Valyl-tryptophan

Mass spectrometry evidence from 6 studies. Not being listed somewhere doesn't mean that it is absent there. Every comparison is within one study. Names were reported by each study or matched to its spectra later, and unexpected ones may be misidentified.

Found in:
- cultured cells (Eggerthella lenta): 1 study
- cultured cells (Fusobacterium nucleatum): 1 study
- feces (Homo sapiens): 1 study
- A549 cells (Homo sapiens): 1 study
- A549 cells (Homo sapiens with Rickettsia parkeri): 1 study
- cecal contents (Mus musculus): 1 study
- cecal contents (Mus musculus with Eggerthella lenta): 1 study
- large intestine contents (Mus musculus): 1 study
- large intestine contents (Mus musculus with Eggerthella lenta): 1 study
- small intestine contents (Mus musculus): 1 study
- small intestine contents (Mus musculus with Eggerthella lenta): 1 study
- gill (Palaemon serratus): 1 study
- gonad (Palaemon serratus): 1 study
- hepatopancreas (Palaemon serratus): 1 study
- feces (microbial community with Homo sapiens): 1 study

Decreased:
- 48 h vs 6 h of growth in Mega medium, in anaerobic liquid cultures of Fusobacterium nucleatum (cells and medium): 1.6-fold (n=3)
- male vs female gonads, in gonads of adult male Palaemon serratus prawns vs gonads of adult female Palaemon serratus prawns: 20-fold (n=10)